# TEX261 (Protein TEX261) in Homo sapiens

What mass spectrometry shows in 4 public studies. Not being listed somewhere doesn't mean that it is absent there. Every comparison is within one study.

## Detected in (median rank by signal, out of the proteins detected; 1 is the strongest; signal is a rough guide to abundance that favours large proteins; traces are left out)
colorectal tumor [rank 4000 of 10000 (1 study)]
cultured adipocytes [rank 3600 of 6000 (1 study)]

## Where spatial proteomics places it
mitochondrion (UniProt gives membrane) [SGBS adipocytes]

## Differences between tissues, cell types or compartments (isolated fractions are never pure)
ductal organoids vs exocrine tissue, in Homo sapiens: quantified only in Exocrine tissue (n=2)